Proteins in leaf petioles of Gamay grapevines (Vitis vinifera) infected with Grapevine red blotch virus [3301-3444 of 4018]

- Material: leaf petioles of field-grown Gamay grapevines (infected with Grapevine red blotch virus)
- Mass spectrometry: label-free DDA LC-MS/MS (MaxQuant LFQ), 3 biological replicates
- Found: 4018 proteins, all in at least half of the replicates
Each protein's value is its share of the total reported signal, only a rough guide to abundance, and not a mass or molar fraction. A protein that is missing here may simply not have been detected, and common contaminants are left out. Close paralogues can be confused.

3301. Uncharacterized protein (VIT_13s0067g01340); 8.4 ppm
3302. Uncharacterized protein (VIT_00s0361g00080); 8.4 ppm
3303. Uncharacterized protein (VIT_03s0038g03870); 8.4 ppm
3304. t-SNARE coiled-coil homology domain-containing protein (VIT_14s0060g01540); 8.4 ppm
3305. Rubisco accumulation factor 1.2, chloroplastic (VIT_14s0081g00710); 8.4 ppm, found in 2 of 3
3306. Sugar phosphate transporter domain-containing protein (VIT_10s0003g00300); 8.4 ppm
3307. Glycosyltransferase (VIT_15s0046g01210); 8.4 ppm
3308. starch synthase (VIT_07s0205g00110); 8.4 ppm, found in 2 of 3
3309. Mannose-6-phosphate isomerase (VIT_14s0006g02820); 8.4 ppm
3310. Tubulin/FtsZ 2-layer sandwich domain-containing protein (VIT_00s1322g00010); 8.4 ppm, found in 2 of 3
3311. UPF3 domain-containing protein (VIT_12s0035g01090); 8.3 ppm
3312. NOT2/NOT3/NOT5 C-terminal domain-containing protein (VIT_06s0004g03940); 8.3 ppm
3313. Pectinesterase (VIT_14s0060g01960); 8.3 ppm
3314. MHD domain-containing protein (VIT_11s0052g00920); 8.3 ppm
3315. Methyltransferase type 11 domain-containing protein (VIT_16s0039g01410); 8.3 ppm
3316. Gamma-soluble NSF attachment protein (VIT_10s0092g00120); 8.3 ppm
3317. Vesicle transport v-SNARE N-terminal domain-containing protein (VIT_01s0113g00540); 8.3 ppm
3318. RRM domain-containing protein (VIT_01s0137g00270); 8.3 ppm
3319. Endoplasmic reticulum oxidoreductin-1 (VIT_10s0003g03950); 8.3 ppm
3320. Splicing factor-like protein 1 (VIT_19s0014g01440); 8.2 ppm
3321. Uncharacterized protein (VIT_08s0007g03110); 8.2 ppm
3322. FAD-binding PCMH-type domain-containing protein (VIT_10s0003g05420); 8.2 ppm
3323. ADP-ribosylation factor-like protein 2 (VIT_04s0023g01820); 8.2 ppm
3324. CBM20 domain-containing protein (VIT_08s0007g02120); 8.2 ppm, found in 2 of 3
3325. Protease Do-like PDZ domain-containing protein (VIT_07s0104g01240); 8.2 ppm
3326. Peptidylprolyl isomerase (VIT_01s0011g01650); 8.2 ppm
3327. PsbP C-terminal domain-containing protein (VITISV_026424); 8.2 ppm
3328. aspartate carbamoyltransferase (VIT_19s0090g01030); 8.2 ppm
3329. HP domain-containing protein (VIT_06s0004g06520); 8.2 ppm
3330. Putative inorganic phosphate transporter 1-7 (Pi2); 8.2 ppm, found in 2 of 3
3331. glutathione transferase (VIT_07s0005g00030); 8.1 ppm
3332. Uncharacterized protein (VIT_06s0004g08310); 8.1 ppm
3333. Ubiquitin carboxyl-terminal hydrolase (VIT_04s0044g02040); 8.1 ppm
3334. Starch synthase, chloroplastic/amyloplastic (VIT_14s0108g00940); 8.1 ppm
3335. Glycine-rich cell wall structural protein 1 (VIT_05s0051g00680); 8.1 ppm
3336. Protein FIP1 (VIT_11s0016g01110); 8.1 ppm
3337. TOM1-like protein 1 (VITISV_044233); 8.1 ppm
3338. Spermidine hydroxycinnamoyl transferase (VIT_11s0037g00570); 8.1 ppm
3339. ABC transporter B family member 25, mitochondrial (VIT_06s0004g08350); 8.1 ppm
3340. LysM domain-containing protein (VIT_12s0028g01750); 8.1 ppm
3341. Serine/threonine-protein phosphatase (VIT_10s0071g00950); 8 ppm, found in 2 of 3
3342. Uncharacterized protein (VIT_18s0001g13370); 8 ppm
3343. Nuclear pore complex protein NUP1 (VITISV_015730); 8 ppm
3344. Patellin-3 (VIT_07s0031g03220); 8 ppm
3345. RRM domain-containing protein (VIT_08s0032g00290); 8 ppm
3346. DNA/pantothenate metabolism flavoprotein C-terminal domain-containing protein (VITISV_039485); 8 ppm
3347. EF-hand domain-containing protein (VIT_17s0000g00580); 8 ppm, found in 2 of 3
3348. Methyltransferase (VIT_01s0026g02340); 8 ppm
3349. Uncharacterized protein (VIT_03s0091g00710); 8 ppm
3350. Glutamate receptor (VIT_12s0059g02270); 8 ppm
3351. Protein fatty acid export 1, chloroplastic (VIT_00s0252g00030); 8 ppm, found in 2 of 3
3352. Trafficking protein particle complex subunit (VIT_11s0037g00110); 7.9 ppm
3353. Lipoyl-binding domain-containing protein (VIT_13s0067g02060); 7.9 ppm
3354. Alkaline/neutral invertase (ni1); 7.9 ppm, found in 2 of 3
3355. Putative leucine-rich repeat receptor-like protein kinase (VIT_01s0011g00640); 7.9 ppm
3356. Uncharacterized protein (VIT_05s0094g01380); 7.9 ppm
3357. Glycosyltransferase (VITISV_003084); 7.9 ppm
3358. Rapid ALkalinization Factor (VIT_14s0068g00140); 7.9 ppm
3359. Beta-1,2-xylosyltransferase (xt1); 7.9 ppm
3360. Isocitrate dehydrogenase (VIT_19s0085g01150); 7.9 ppm
3361. Uncharacterized protein (VIT_04s0008g02570); 7.9 ppm
3362. Late embryogenesis abundant protein Lea14-A (VIT_15s0046g02110); 7.9 ppm
3363. non-specific serine/threonine protein kinase (VIT_06s0004g03700); 7.8 ppm, found in 2 of 3
3364. Phosphoglycerate mutase-like protein 1 (VITISV_026200); 7.8 ppm
3365. Fe2OG dioxygenase domain-containing protein (VIT_07s0031g00100); 7.8 ppm
3366. ribonuclease Z (VITISV_011432); 7.8 ppm
3367. Outer envelope pore protein 37, chloroplastic (VIT_05s0094g01390); 7.8 ppm, found in 2 of 3
3368. Serine carboxypeptidase-like 18 (VIT_03s0091g01200); 7.8 ppm
3369. Subtilisin-like protease SBT3.6 (VIT_03s0038g00470); 7.8 ppm
3370. FAD/NAD(P)-binding domain-containing protein (VITISV_040675); 7.8 ppm
3371. SHSP domain-containing protein (VIT_09s0002g00640); 7.7 ppm
3372. Nop domain-containing protein (VITISV_038844); 7.7 ppm
3373. J domain-containing protein (VIT_01s0011g03790); 7.7 ppm
3374. alpha-amylase (VIT_01s0026g01660); 7.7 ppm, found in 2 of 3
3375. Chaperone protein dnaJ A6, chloroplastic (VIT_00s0324g00040); 7.7 ppm
3376. Methylcrotonoyl-CoA carboxylase subunit alpha, mitochondrial (VIT_07s0151g00460); 7.7 ppm
3377. Prolyl endopeptidase (VIT_10s0071g00930); 7.7 ppm
3378. NAD(P)-binding domain-containing protein (VIT_06s0009g03780); 7.7 ppm
3379. Sm domain-containing protein (VIT_05s0094g00940); 7.7 ppm
3380. 18 kDa Sin3-associated polypeptide (VIT_15s0048g01290); 7.7 ppm, found in 2 of 3
3381. SHSP domain-containing protein (VITISV_043274); 7.7 ppm
3382. YTH domain-containing family protein (VIT_05s0020g00460); 7.6 ppm
3383. Uncharacterized protein (VIT_00s0533g00040); 7.6 ppm
3384. Dephospho-CoA kinase (VIT_07s0005g00040); 7.6 ppm
3385. Uncharacterized protein (VIT_06s0009g01020); 7.6 ppm
3386. Ubiquitin-specific protease family C19-related protein (VITISV_017402); 7.6 ppm
3387. Fe2OG dioxygenase domain-containing protein (VIT_02s0012g00410); 7.6 ppm, found in 2 of 3
3388. Uncharacterized protein (VIT_18s0001g12340); 7.6 ppm
3389. Bet v I/Major latex protein domain-containing protein (VIT_05s0077g01550); 7.6 ppm, found in 2 of 3
3390. Xaa-Pro dipeptidase (VIT_11s0016g02540); 7.6 ppm
3391. Bifunctional inhibitor/plant lipid transfer protein/seed storage helical domain-containing protein (VIT_06s0004g00910); 7.6 ppm
3392. PCI domain-containing protein (VITISV_024935); 7.6 ppm
3393. NAD(P)-binding domain-containing protein (VIT_03s0063g02020); 7.5 ppm
3394. GHMP kinase N-terminal domain-containing protein (VIT_14s0066g00340); 7.5 ppm
3395. Protein SPIRAL1-like 3 (VIT_14s0068g00230); 7.5 ppm
3396. Translation initiation factor eIF2B subunit beta (VIT_13s0139g00250); 7.5 ppm
3397. Golgi to ER traffic protein 4 homolog (VITISV_021302); 7.5 ppm
3398. Potassium transporter (VIT_14s0068g00850); 7.5 ppm, found in 2 of 3
3399. Eukaryotic translation initiation factor 3 subunit G (VIT_08s0007g00970); 7.5 ppm
3400. Phosphoribosylglycinamide formyltransferase, chloroplastic (VIT_00s1343g00010); 7.5 ppm
3401. Transmembrane protein 245 (VIT_19s0015g00970); 7.5 ppm, found in 2 of 3
3402. Transcription factor HYH (HYH); 7.5 ppm
3403. Uncharacterized protein (VIT_18s0001g06610); 7.4 ppm
3404. Ras-related protein RABA5e (VIT_07s0141g00770); 7.4 ppm
3405. 7-dehydrocholesterol reductase (VIT_09s0054g00930); 7.4 ppm
3406. Rho termination factor-like N-terminal domain-containing protein (VIT_10s0003g01530); 7.4 ppm
3407. Protein DETOXIFICATION (VITISV_038292); 7.4 ppm, found in 2 of 3
3408. Post-GPI attachment to proteins factor 3 (VIT_16s0100g00360); 7.4 ppm
3409. Factor of DNA methylation 1 (VIT_11s0103g00400); 7.4 ppm
3410. Uncharacterized protein (VIT_05s0094g00390); 7.3 ppm
3411. Homeobox protein knotted-1-like 3 (VIT_11s0118g00800); 7.3 ppm
3412. Expansin-B3 (VIT_12s0059g00190); 7.3 ppm
3413. DUF7880 domain-containing protein (VIT_04s0008g01900); 7.3 ppm
3414. Conserved oligomeric Golgi complex subunit 4 (VIT_15s0048g02570); 7.3 ppm
3415. Haloacid dehalogenase-like hydrolase domain-containing protein (VIT_10s0116g00950); 7.3 ppm
3416. Translocation protein SEC62 (VIT_06s0004g02280); 7.3 ppm
3417. Snakin-1 (VIT_03s0091g00390); 7.3 ppm
3418. Mannosyltransferase (VIT_19s0014g01410); 7.3 ppm
3419. Exostosin GT47 domain-containing protein (VIT_16s0022g02080); 7.3 ppm
3420. Long-chain-fatty-acid--CoA ligase (VIT_05s0020g03080); 7.3 ppm
3421. P-type Ca(2+) transporter (VIT_08s0040g02830); 7.3 ppm, found in 2 of 3
3422. Vacuolar protein sorting-associated protein 45-like (VIT_18s0001g15600); 7.3 ppm, found in 2 of 3
3423. Spermidine coumaroyl-CoA acyltransferase (VIT_06s0004g07650); 7.2 ppm
3424. Glycosyltransferases (VIT_08s0040g02350); 7.2 ppm
3425. Reticulon-like protein (VIT_01s0011g04030); 7.2 ppm
3426. Serine hydroxymethyltransferase-like domain-containing protein (VIT_00s0211g00080); 7.2 ppm
3427. NEDD8-activating enzyme E1 catalytic subunit (VIT_05s0020g02820); 7.2 ppm
3428. Benzyl alcohol O-benzoyltransferase (VIT_16s0039g00570); 7.2 ppm
3429. MSP domain-containing protein (VIT_15s0048g00600); 7.2 ppm
3430. GMP synthase [glutamine-hydrolyzing] (VIT_02s0025g03430); 7.2 ppm
3431. Exosome complex component RRP41-like (VIT_06s0004g02660); 7.2 ppm
3432. Shikimate O-hydroxycinnamoyltransferase (VIT_09s0018g01190); 7.2 ppm, found in 2 of 3
3433. TFIIB-type domain-containing protein (VIT_17s0053g01010); 7.2 ppm
3434. Uncharacterized protein (VIT_13s0067g02260); 7.1 ppm
3435. ABC transporter domain-containing protein (VIT_08s0032g00790); 7.1 ppm
3436. adenylate kinase (VIT_11s0149g00040); 7.1 ppm
3437. NADPH--cytochrome P450 reductase (VIT_11s0052g00880); 7.1 ppm, found in 2 of 3
3438. Methionine aminopeptidase (VITISV_005133); 7.1 ppm
3439. Transmembrane protein 87B (VIT_13s0067g03100); 7.1 ppm
3440. Glycoside hydrolase family 19 catalytic domain-containing protein (VIT_07s0005g02560); 7.1 ppm
3441. G3BP-like protein (VIT_01s0011g00400); 7.1 ppm
3442. Amidase domain-containing protein (VIT_17s0000g02400); 7.1 ppm
3443. Protein RMD5-like (VIT_03s0097g00660); 7.1 ppm, found in 2 of 3
3444. Fe2OG dioxygenase domain-containing protein (VIT_01s0011g05650); 7 ppm